Title: GNAQ, Uncharacterized protein, Cavia porcellus

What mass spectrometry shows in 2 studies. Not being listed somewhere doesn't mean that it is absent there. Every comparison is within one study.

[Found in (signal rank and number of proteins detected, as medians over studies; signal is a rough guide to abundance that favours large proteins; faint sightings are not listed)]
cochlea; #440 of 1300 (1 study)
sclera; #1200 of 6100 (1 study)
choroid; #1400 of 6700 (1 study)
retina; #1900 of 6600 (1 study)